# trmB (tRNA (guanine-N(7)-)-methyltransferase), Bordetella pertussis

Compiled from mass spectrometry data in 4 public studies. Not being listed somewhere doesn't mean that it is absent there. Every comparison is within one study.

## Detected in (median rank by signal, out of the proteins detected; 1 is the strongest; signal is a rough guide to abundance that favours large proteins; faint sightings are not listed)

cultured cells [rank 690 of 1500 (3 studies, 670 to 700)]

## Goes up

hfq deletion vs wild type, both in iron-depleted medium, in Bordetella pertussis Tohama I cultured in Steiner-Scholte medium: 2.1× (n=4)
iron-depleted vs iron-replete medium, hfq mutant, in Bordetella pertussis Tohama I cultured in Steiner-Scholte medium: quantified only in hfq mutant iron-depleted (n=4)

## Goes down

hfq deletion vs wild type, both in iron-replete medium, in Bordetella pertussis Tohama I cultured in Steiner-Scholte medium: quantified only in WT iron-replete (n=4)